## ZC3H11A, Zinc finger CCCH domain-containing protein 11A isoform X1 in Sus scrofa

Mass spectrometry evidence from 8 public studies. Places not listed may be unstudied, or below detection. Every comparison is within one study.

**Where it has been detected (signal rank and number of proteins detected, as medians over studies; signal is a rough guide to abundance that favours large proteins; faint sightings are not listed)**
- ileal contents — no. 180 of 270 (1 study)
- granulosa cells — no. 1300 of 4300 (1 study)
- stomach fundus — no. 1500 of 2400 (1 study)
- pancreas — no. 2800 of 6900 (1 study)
- endometrium — no. 2700 of 5100 (1 study)
- pancreatic ductal organoids — no. 3700 of 8300 (1 study)
- lung — no. 3400 of 6100 (1 study)
- liver — no. 3400 of 5600 (1 study)